Homo sapiens RPP14, Ribonuclease P protein subunit p14

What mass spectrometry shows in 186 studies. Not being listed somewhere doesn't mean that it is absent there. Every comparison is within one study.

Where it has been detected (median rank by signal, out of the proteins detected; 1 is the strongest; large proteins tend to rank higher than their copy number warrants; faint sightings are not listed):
- lymphoma cell lines	rank 2400 of 9100 (1 study)
- ChiPS4 cells	rank 1600 of 3900 (1 study)
- A431 cells	rank 2700 of 7900 (3 studies, 2400 to 4300)
- T-REx-293 cells	rank 3000 of 8900 (1 study)
- LS174T cells	rank 2500 of 6000 (1 study)
- NCI-H1975 cells	rank 3000 of 7900 (1 study)
- 22Rv1 cells	rank 2300 of 4900 (3 studies, 2100 to 2800)
- HEK293T cells (Homo sapiens with Severe acute respiratory syndrome coronavirus 2)	rank 2500 of 5200 (1 study)
- SCC-25 cells	rank 2000 of 3300 (1 study)
- MIA PaCa-2 cells	rank 3000 of 6800 (3 studies, 3000 to 4300)
- A2780 cells	rank 3100 of 7300 (1 study)
- NCI-H2030 cells	rank 3300 of 7900 (1 study)
- PC-3 cells	rank 3100 of 7200 (4 studies, 2300 to 4900)
- stratum corneum	rank 2200 of 3500 (1 study)
- SW1463 cells	rank 3400 of 8600 (1 study)
- HEK293 Flp-In cells	rank 3400 of 8400 (1 study)
- BLM cells	rank 3300 of 7700 (1 study)
- SK-MEL-147 cells	rank 3400 of 8000 (1 study)
- PSN1 cells	rank 3600 of 8900 (1 study)
- Kasumi-1 cells	rank 2600 of 4500 (1 study)
- H460 cells	rank 3100 of 6500 (1 study)
- mobilized peripheral blood CD34+ cells	rank 3500 of 8300 (1 study)
- head and neck squamous cell carcinoma tumor	rank 3800 of 9200 (1 study)
- SK-MEL-2 cells	rank 3600 of 8000 (1 study)
- HT-1080 cells	rank 3400 of 6900 (2 studies, 3000 to 3700)
- iPS cells	rank 2700 of 4300 (3 studies, 2200 to 4400)
- T47D cells	rank 3200 of 5900 (1 study)
- HEK293 cells	rank 3700 of 7700 (15 studies, middle half 3000 to 4400)
- LNCaP cells	rank 3500 of 6400 (4 studies, 2300 to 4200)
- IMR-90 cells	rank 3700 of 7500 (1 study)
- A673 cells	rank 3500 of 6300 (1 study)
- MCF-7 cells	rank 3800 of 7400 (7 studies, 1800 to 5900)
- K562 cells	rank 3700 of 7200 (10 studies, middle half 3400 to 4300)
- Merkel cell carcinoma xenograft tumor (Homo sapiens with Mus musculus)	rank 4500 of 11000 (1 study)
- Panc-1 cells	rank 3700 of 7200 (4 studies, 3000 to 4700)
- Jurkat cells	rank 3800 of 7500 (4 studies, 3000 to 5200)
- HCT116 cells	rank 3600 of 6700 (9 studies, middle half 3400 to 4300)
- HEK293T cells	rank 3900 of 7400 (14 studies, middle half 3200 to 4700)
- U2OS cells	rank 4100 of 8300 (4 studies, 2400 to 5200)
- MV4-11 cells	rank 3900 of 7400 (3 studies, 3600 to 4800)
- MEG-01 cells	rank 3900 of 7300 (2 studies, 3800 to 4100)
- EBC-1 cells	rank 3900 of 7100 (1 study)
- A375 cells	rank 4100 of 8000 (3 studies, 3600 to 4800)
- HMy2.C1R cells	rank 4100 of 7700 (1 study)
- skin organoid epidermis	rank 3900 of 7100 (1 study)
- induced neurons	rank 4200 of 8100 (2 studies, 3900 to 4500)
- 293T cells	rank 4200 of 7600 (1 study)
- iPSC-derived dopaminergic neurons	rank 4500 of 8800 (1 study)
- HepG2 cells	rank 4300 of 7900 (8 studies, middle half 3400 to 4800)
- DU145 cells	rank 3800 of 6200 (2 studies, 3700 to 3900)
- 293T cells (Homo sapiens with Severe acute respiratory syndrome coronavirus 2)	rank 4200 of 7600 (1 study)
- A549 cells (Homo sapiens with Human adenovirus C serotype 5)	rank 3700 of 5600 (1 study)
- THP-1 cells	rank 3800 of 6100 (3 studies, 2200 to 4200)
- SW480 cells	rank 4400 of 8200 (4 studies, 4200 to 4700)
- melanoma cells	rank 4200 of 7400 (1 study)
- prostate cancer organoids	rank 4100 of 7100 (1 study)
- LP-1 cells	rank 4500 of 8100 (1 study)
- SW620 cells	rank 4200 of 7200 (2 studies, 3500 to 4900)
- choroid plexus organoids	rank 3900 of 6300 (1 study)
- SUM159PT cells	rank 4200 of 7200 (1 study)
- leukemic stem/progenitor cells	rank 4400 of 7800 (1 study)
- induced pluripotent stem cells	rank 4500 of 7900 (5 studies, 2500 to 6000)
- OPM-2 cells	rank 4600 of 8100 (1 study)
- DLD-1 cells	rank 4800 of 8900 (3 studies, 4500 to 4900)
- A549 cells	rank 4600 of 8100 (5 studies, 3400 to 4900)
- LM2 cells	rank 4400 of 7400 (1 study)
- cultured cancer cells	rank 4700 of 8300 (1 study)
- SK-N-BE(2) cells	rank 4500 of 7600 (1 study)
- glioma stem cells	rank 4800 of 8500 (2 studies, 4600 to 4900)
- A549 cells (Homo sapiens with Influenza A virus)	rank 4900 of 8800 (2 studies, 4300 to 5500)
- SaOS-2 cells	rank 4300 of 7000 (1 study)
- OVCAR-8 cells	rank 4200 of 6600 (1 study)
- U937 cells	rank 4500 of 7300 (1 study)
- brain endothelial cells	rank 4800 of 8500 (1 study)
- MDA-MB-231 cells	rank 5100 of 9300 (4 studies, 4200 to 6300)
- HAP1 cells	rank 4900 of 8500 (2 studies, 4600 to 5200)
- MM.1S cells	rank 4700 of 7600 (2 studies, 3800 to 5500)
- Ramos cells	rank 4400 of 6800 (1 study)
- aortic endothelial cells	rank 5000 of 8600 (1 study)
- dermal microvascular endothelial cells	rank 4300 of 6500 (1 study)
- NCI-H660 cells	rank 5200 of 9500 (1 study)
- HUVEC	rank 5100 of 8900 (2 studies, 4300 to 5800)
- foreskin fibroblasts	rank 5200 of 8800 (1 study)
- MCF10A cells	rank 4700 of 7300 (4 studies, 4200 to 5600)
- cardiac endothelial cells	rank 5100 of 8400 (1 study)
- osteosarcoma cells	rank 4700 of 7100 (1 study)
- Flp-In 293 cells	rank 4900 of 7700 (1 study)
- Huh7 cells	rank 4900 of 7600 (3 studies, 3600 to 6100)
- NALM-6 cells	rank 5100 of 8100 (1 study)
- GP2d cells	rank 4600 of 6700 (1 study)
- kidney endothelial cells	rank 5200 of 8500 (1 study)
- SH-SY5Y cells	rank 5500 of 9400 (4 studies, 3500 to 6500)
- Huh7 cells (Homo sapiens with Severe acute respiratory syndrome coronavirus 2)	rank 5000 of 7600 (1 study)
- jejunal enteroids	rank 4700 of 6700 (1 study)
- lung endothelial cells	rank 5300 of 8500 (1 study)
- liver endothelial cells	rank 5400 of 8400 (1 study)
- LS180 cells	rank 6100 of 11000 (1 study)
- prostate cancer cells	rank 5800 of 9600 (1 study)
- blood outgrowth endothelial cells	rank 5500 of 8300 (1 study)
- MDA-MB-468 cells	rank 6300 of 11000 (1 study)
- ARPE-19 cells	rank 5500 of 8300 (1 study)
- embryoid bodies	rank 5900 of 9500 (1 study)
- CD4+ T cells	rank 5300 of 7700 (1 study)
- LPS141 cells	rank 5600 of 8200 (1 study)
- HT-29 cells	rank 5900 of 9100 (3 studies, 1000 to 6200)
- embryonic stem cells	rank 5900 of 9000 (3 studies, 3900 to 5900)
- trophectoderm-like cells	rank 5800 of 8600 (1 study)
- 1321N1 cells	rank 6700 of 11000 (1 study)
- colorectal tumor	rank 6900 of 10000 (1 study)
- SK-MEL-28 cells	rank 7300 of 11000 (1 study)
- iPSC-derived cardiomyocytes	rank 7500 of 11000 (1 study)

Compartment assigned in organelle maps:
- nucleus	NCI-H1568 cells, NCI-H1975 cells, NCI-H2009 cells, NCI-H727 cells, SGBS preadipocytes, HCT116 cells, CFBE41o- cells
- high-density nucleosol, including ribosome	MCF7 cells, NCI-H322 cells, U251 cells

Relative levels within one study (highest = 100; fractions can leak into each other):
- NCI-H1975 cells 100, NCI-H2030 cells 84, BLM cells 78, SK-MEL-147 cells 76, down to K562 cells 37

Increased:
- TGS1 knockdown vs control shRNA, in human acute myeloid leukaemia cells: quantified only in TGS1 knockdown (n=3)
- hydrogen peroxide (2 h, lysed 24 h later) vs untreated, in proliferative early-passage human IMR90 lung fibroblasts: 1.7x (n=3)
- iPSC 201B7 vs parental dermal fibroblasts, in human induced pluripotent stem cells 201B7 vs human dermal fibroblasts HDF1388 in culture: 1.9x (n=3)
- imatinib-resistant ImR vs parental K562, both drug-free, in human K562 chronic myeloid leukemia cells and their imatinib-resistant derivative ImR: 1.7x (n=4)
- stimulation (anti-CD3/CD28, IL-12, IL-18, 18 h) vs IL-2 only, in IL-2 expanded human MAIT cells isolated from blood and cultured: 1.6x (n=4)
- 48 h after enzymatic dissociation vs undissociated monolayer, in human induced pluripotent stem cell-derived retinal pigment epithelium monolayers: 1.4x (n=3)
- retinoic acid then retinoic acid plus TPA in 10% FBS for 6 days vs undifferentiated, in human SH-SY5Y neuroblastoma cells: 2x (n=3)
- retinoic acid in 3% FBS for 6 days vs undifferentiated, in human SH-SY5Y neuroblastoma cells: 2.3x (n=3)

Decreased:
- thalidomide-degrader-resistant vs parental, in human A1847 ovarian cancer cells: 1.7x (n=4)
- cortical organoids (BrainPhys medium) vs undifferentiated iPSCs, in 10-week cortical organoids differentiated from human induced pluripotent stem cells vs human induced pluripotent stem cells (UCLiOO017-A-1 line): 2.5x (n=3)
- testosterone, follistatin and myokine cocktail combined vs untreated, in human embryonic stem cell-derived skeletal muscle myotubes (GENEA016 line) differentiated in culture: 1.6x (n=3)
- narciclasine (24 h) vs DMSO, in human HMC3 microglial cells: 1.6x (n=3)
- day 8 vs day 0 of neuronal differentiation, in H9 human embryonic stem cells differentiating into induced neurons by NGN2 induction: 1.4x (n=2)
- day 10 vs day 0 of neuronal differentiation, in H9 human embryonic stem cells differentiating into induced neurons by NGN2 induction: 1.4x (n=2)
- day 17 of differentiation vs day 0, in human induced pluripotent stem cells differentiated into keratinocytes in culture: 1.7x (n=5)
- day 15 of differentiation vs day 0, wild type, in human LUHMES cells differentiated towards neurons in culture: quantified only in WT day 0 (n=3)
- palbociclib (7 days) vs DMSO, in serum-containing medium, in human MDA-MB-231 breast cancer cells: 1.6x (n=2)
- palbociclib (7 days) vs DMSO, serum-free medium for the last 24 h, in human MDA-MB-231 breast cancer cells: 1.4x (n=3)
- JWJ-01-306 (5 days) vs DMSO, in human pancreatic ductal adenocarcinoma cells: 1.5x (n=3)
- differentiated vs undifferentiated, wild type, in human SH-SY5Y neuroblastoma cells: 17x (n=3)

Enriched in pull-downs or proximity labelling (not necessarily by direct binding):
- p62 pull-down vs IgG control, untreated cells, in anti-p62 immunoprecipitates from human A549 cells vs IgG control immunoprecipitates from human A549 cells: 6.9x (n=4)
- H1.2 pull-down vs empty beads, in Strep-Tactin pull-downs from human HEK293T cell lysate: quantified only in H1.2 (n=3)
- Flag-YTHDC1 pull-down vs empty vector pull-down, in anti-FLAG pull-downs from human HEK293T cells: 3.6x (n=3)

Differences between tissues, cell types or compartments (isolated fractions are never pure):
- foreskin fibroblasts vs HS980 embryonic stem cells, in Homo sapiens: 1.4x lower (n=3)
- nuclear vs cytoplasmic fraction, mock-infected, in Homo sapiens foreskin fibroblasts: 5.2x higher (n=3)
- nuclear fraction vs cytoplasmic fraction, in Homo sapiens HEK293F cells: 3.2x higher (n=4)